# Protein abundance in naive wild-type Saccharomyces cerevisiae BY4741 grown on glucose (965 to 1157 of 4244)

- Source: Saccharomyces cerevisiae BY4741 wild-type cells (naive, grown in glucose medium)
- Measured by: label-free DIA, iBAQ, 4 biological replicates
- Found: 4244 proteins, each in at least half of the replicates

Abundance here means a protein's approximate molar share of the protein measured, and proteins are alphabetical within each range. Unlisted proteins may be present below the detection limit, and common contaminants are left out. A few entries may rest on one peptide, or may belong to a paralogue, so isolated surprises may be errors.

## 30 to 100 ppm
- ACL4 Assembly chaperone of RPL4 [Q03771]
- ADE8 Phosphoribosylglycinamide formyltransferase [P04161]
- ADH2 Alcohol dehydrogenase 2 [P00331]
- AIM17 Probable oxidoreductase AIM17 [P23180]
- ALE1 Lysophospholipid acyltransferase [Q08548]
- APE4 Aspartyl aminopeptidase 4 [P38821]
- ARF2 ADP-ribosylation factor 2 [P19146]
- ARL1 ADP-ribosylation factor-like protein 1 [P38116]
- ATO3 Ammonia transport outward protein 3 [Q12359]
- ATP4 ATP synthase subunit 4, mitochondrial [P05626]
- BBC1 Myosin tail region-interacting protein MTI1 [P47068]
- BNA3 Probable kynurenine--oxoglutarate transaminase BNA3 [P47039]
- BNA6 Nicotinate-nucleotide pyrophosphorylase [carboxylating] [P43619]
- CBF1 Centromere-binding protein 1 [P17106]
- CCP1 Cytochrome c peroxidase, mitochondrial [P00431]
- CKA2 Casein kinase II subunit alpha' [P19454]
- CKB2 Casein kinase II subunit beta' [P38930]
- CNS1 Hsp70/Hsp90 co-chaperone CNS1 [P33313]
- COX17 Cytochrome c oxidase copper chaperone [Q12287]
- COX4 Cytochrome c oxidase subunit 4, mitochondrial [P04037]
- COX6 Cytochrome c oxidase subunit 6, mitochondrial [P00427]
- CPP1 Lipid-anchored plasma membrane protein CPP1 [P38216]
- CRM1 Exportin-1 [P30822]
- CST6 ATF/CREB activator 2 [P40535]
- CTR1 Copper transport protein CTR1 [P49573]
- CUB1 Cu(2+) suppressing and bleomycin sensitive protein 1 [Q08977]
- CYB5 Cytochrome b5 [P40312]
- CYM1 Presequence protease, mitochondrial [P32898]
- DBP9 ATP-dependent RNA helicase DBP9 [Q06218]
- DIM1 Dimethyladenosine transferase [P41819]
- DJP1 DnaJ-like protein 1 [P40564]
- DML1 Protein DML1 [Q03652]
- DNM1 Dynamin-related protein DNM1 [P54861]
- DPB4 DNA polymerase epsilon subunit D [Q04603]
- DRE2 Fe-S cluster assembly protein DRE2 [P36152]
- DTD1 D-aminoacyl-tRNA deacylase [Q07648]
- ECM1 Shuttling pre-60S factor ECM1 [P39715]
- ELO2 Fatty acid elongase 2 [P25358]
- ELP2 Elongator complex protein 2 [P42935]
- EMC4 ER membrane protein complex subunit 4 [P53073]
- EMI2 Putative glucokinase-2 [Q04409]
- ENT1 Epsin-1 [Q12518]
- ERO1 Endoplasmic oxidoreductin-1 [Q03103]
- ESF1 Pre-rRNA-processing protein ESF1 [Q06344]
- EXG1 Glucan 1,3-beta-glucosidase I/II [P23776]
- EXP1 ER export of PMA1 protein 1 [Q07541]
- FAP7 Adenylate kinase isoenzyme 6 homolog FAP7 [Q12055]
- GCD6 Translation initiation factor eIF2B subunit epsilon [P32501]
- GET4 Golgi to ER traffic protein 4 [Q12125]
- GIR2 Protein GIR2 [Q03768]
- GRH1 GRASP65 homolog protein 1 [Q04410]
- GSH2 Glutathione synthetase GSH2 [Q08220]
- GTT1 Glutathione S-transferase 1 [P40582]
- HEM1 5-aminolevulinate synthase, mitochondrial [P09950]
- HEM3 Porphobilinogen deaminase [P28789]
- HIS5 Histidinol-phosphate aminotransferase [P07172]
- HMT1 Protein arginine N-methyltransferase 1 [P38074]
- HRT1 RING-box protein HRT1 [Q08273]
- HSP26 Heat shock protein 26 [P15992]
- IDP3 Isocitrate dehydrogenase [NADP] [P53982]
- IFA38 Very-long-chain 3-oxoacyl-CoA reductase [P38286]
- IGO1 mRNA stability protein IGO1 [P53897]
- IKI3 Elongator complex protein 1 [Q06706]
- IMP3 U3 small nucleolar ribonucleoprotein protein IMP3 [P32899]
- INM1 Inositol monophosphatase 1 [P38710]
- KAP95 Importin subunit beta-1 [Q06142]
- KGD2 Dihydrolipoyllysine-residue succinyltransferase component of 2-oxoglutarate dehydrogenase complex, mitochondrial [P19262]
- KOG1 Target of rapamycin complex 1 subunit KOG1 [P38873]
- KTR3 Probable mannosyltransferase KTR3 [P38130]
- LCL2 Long chronological lifespan protein 2 [Q08045]
- LRP1 Exosome complex protein LRP1 [P38801]
- LSG1 Large subunit GTPase 1 [P53145]
- LSM2 LSM complex subunit LSM2 [P38203]
- LSM5 LSM complex subunit LSM5 [P40089]
- LST8 Target of rapamycin complex subunit LST8 [P41318]
- LYS4 Homoaconitase, mitochondrial [P49367]
- MAK11 Protein MAK11 [P20484]
- MAK16 Protein MAK16 [P10962]
- MAS1 Mitochondrial-processing peptidase subunit beta [P10507]
- MCM5 Minichromosome maintenance protein 5 [P29496]
- MDM38 Mitochondrial distribution and morphology protein 38 [Q08179]
- MNN11 Probable alpha-1,6-mannosyltransferase MNN11 [P46985]
- MNN2 Alpha-1,2-mannosyltransferase MNN2 [P38069]
- MNN5 Alpha-1,2-mannosyltransferase MNN5 [P46982]
- MRN1 RNA-binding protein MRN1 [Q08925]
- MRPS17 Small ribosomal subunit protein uS17m [Q03246]
- MSC1 Meiotic sister chromatid recombination protein 1 [Q03104]
- MTD1 Methylenetetrahydrofolate dehydrogenase [NAD(+)] [Q02046]
- MTR4 ATP-dependent RNA helicase DOB1 [P47047]
- NAB3 Nuclear polyadenylated RNA-binding protein 3 [P38996]
- NAB6 RNA-binding protein NAB6 [Q03735]
- NAN1 NET1-associated nuclear protein 1 [Q02931]
- NAS6 Probable 26S proteasome regulatory subunit p28 [P50086]
- NBP2 NAP1-binding protein 2 [Q12163]
- NCE102 Non-classical export protein 2 [Q12207]
- NFS1 Cysteine desulfurase, mitochondrial [P25374]
- NMA111 Pro-apoptotic serine protease NMA111 [P53920]
- NMT1 Glycylpeptide N-tetradecanoyltransferase [P14743]
- NPL6 Chromatin structure-remodeling complex subunit RSC7 [P32832]
- NSA2 Ribosome biogenesis protein NSA2 [P40078]
- NUP57 Nucleoporin NUP57 [P48837]
- NUP60 Nucleoporin NUP60 [P39705]
- OAC1 Mitochondrial oxaloacetate transport protein [P32332]
- OCA1 Putative tyrosine-protein phosphatase OCA1 [P50946]
- ORM1 Protein ORM1 [P53224]
- PAM16 Mitochondrial import inner membrane translocase subunit TIM16 [P42949]
- PAM18 Mitochondrial import inner membrane translocase subunit TIM14 [Q07914]
- PBI2 Protease B inhibitor 2 [P0CT04]
- PCC1 EKC/KEOPS complex subunit PCC1 [Q3E833]
- PCM1 Phosphoacetylglucosamine mutase [P38628]
- PCS60 Oxalate--CoA ligase [P38137]
- PDX1 Pyruvate dehydrogenase complex protein X component, mitochondrial [P16451]
- PGM2 Phosphoglucomutase 2 [P37012]
- PIN4 RNA-binding protein PIN4 [P34217]
- PLP2 Phosducin-like protein 2 [Q12017]
- PMU1 Probable phosphoglycerate mutase PMU1 [P36069]
- PNP1 Purine nucleoside phosphorylase [Q05788]
- POC4 Proteasome chaperone 4 [Q12245]
- PPX1 Polyphosphatase [P38698]
- PRC1 Carboxypeptidase Y [P00729]
- PRD1 Saccharolysin [P25375]
- PTC2 Protein phosphatase 2C homolog 2 [P39966]
- PUF6 Pumilio homology domain family member 6 [Q04373]
- PUS1 tRNA pseudouridine synthase 1 [Q12211]
- PUT2 Delta-1-pyrroline-5-carboxylate dehydrogenase, mitochondrial [P07275]
- RAS2 Ras-like protein 2 [P01120]
- RCF2 Respiratory supercomplex factor 2, mitochondrial [P53721]
- REI1 Cytoplasmic 60S subunit biogenesis factor REI1 [P38344]
- RET3 Coatomer subunit zeta [P53600]
- RFA1 Replication factor A protein 1 [P22336]
- RFA2 Replication factor A protein 2 [P26754]
- RFC2 Replication factor C subunit 2 [P40348]
- RIO2 Serine/threonine-protein kinase RIO2 [P40160]
- ROT1 Protein ROT1 [Q03691]
- RPB3 DNA-directed RNA polymerase II subunit RPB3 [P16370]
- RPB7 DNA-directed RNA polymerase II subunit RPB7 [P34087]
- RPF1 Ribosome production factor 1 [P38805]
- RRP3 ATP-dependent rRNA helicase RRP3 [P38712]
- RSA3 Ribosome assembly protein 3 [Q05942]
- SAS10 Something about silencing protein 10 [Q12136]
- SBH1 Protein transport protein SBH1 [P52870]
- SCJ1 DnaJ-related protein SCJ1 [P25303]
- SDS22 Protein phosphatase 1 regulatory subunit SDS22 [P36047]
- SEC66 Translocation protein SEC66 [P33754]
- SEH1 Nucleoporin SEH1 [P53011]
- SEY1 Protein SEY1 [Q99287]
- SFT2 Protein transport protein SFT2 [P38166]
- SHE10 Outer spore wall assembly protein SHE10 [P53075]
- SHR3 Secretory component protein SHR3 [Q02774]
- SLA1 Actin cytoskeleton-regulatory complex protein SLA1 [P32790]
- SLX9 Ribosome biogenesis protein SLX9 [P53251]
- SMD2 Small nuclear ribonucleoprotein Sm D2 [Q06217]
- SNC1 Synaptobrevin homolog 1 [P31109]
- SOL1 6-phosphogluconolactonase-like protein 1 [P50278]
- SOL2 6-phosphogluconolactonase-like protein 2 [P37262]
- SPT6 Transcription elongation factor SPT6 [P23615]
- SQT1 Ribosome assembly protein SQT1 [P35184]
- SRP68 Signal recognition particle subunit SRP68 [P38687]
- STE2 Pheromone alpha factor receptor [D6VTK4]
- SUB1 RNA polymerase II transcriptional coactivator SUB1 [P54000]
- TAF10 SAGA complex/transcription factor TFIID complex subunit TAF10 [Q12030]
- TAN1 tRNA acetyltransferase TAN1 [P53072]
- TDA10 Probable ATP-dependent kinase TDA10 [P42938]
- TFA2 Transcription initiation factor IIE subunit beta [P36145]
- TIF4632 Eukaryotic initiation factor 4F subunit p130 [P39936]
- TMA46 Translation machinery-associated protein 46 [Q12000]
- TOH1 Probable circularly permuted 1,3-beta-glucanase YJL171C [P46992]
- TPS3 Trehalose synthase complex regulatory subunit TPS3 [P38426]
- TRS33 Trafficking protein particle complex subunit 33 [Q99394]
- TRX3 Thioredoxin-3, mitochondrial [P25372]
- TWF1 Twinfilin-1 [P53250]
- UTH1 Probable secreted beta-glucosidase UTH1 [P36135]
- UTP4 U3 small nucleolar RNA-associated protein 4 [Q06679]
- UTR2 Congo red hypersensitive protein 2 [P32623]
- UTR4 Enolase-phosphatase E1 [P32626]
- VAC8 Vacuolar protein 8 [P39968]
- VIP1 Inositol hexakisphosphate and diphosphoinositol-pentakisphosphate kinase [Q06685]
- VMA3 V-type proton ATPase subunit c [P25515]
- VPS30 Vacuolar protein sorting-associated protein 30 [Q02948]
- VPS4 Vacuolar protein sorting-associated protein 4 [P52917]
- YCK1 Casein kinase I homolog 1 [P23291]
- YCR090C UPF0587 protein YCR090C [P25654]
- YFR006W Uncharacterized peptidase YFR006W [P43590]
- YGK1 5'-deoxynucleotidase YGK1 [P53144]
- YGL039W Putative uncharacterized oxidoreductase YGL039W [P53183]
- YHI9 Uncharacterized isomerase YHI9 [P38765]
- YKR018C IML2-like protein YKR018C [P36114]
- YLR361C-A Uncharacterized protein YLR361C-A [Q3E795]
- YML079W Uncharacterized protein YML079W [Q03629]
- YNL134C Uncharacterized protein YNL134C [P53912]
- YOR131C Uncharacterized hydrolase YOR131C [Q12486]
- YPR148C Uncharacterized protein YPR148C [Q06523]
- YRB2 Ran-specific GTPase-activating protein 2 [P40517]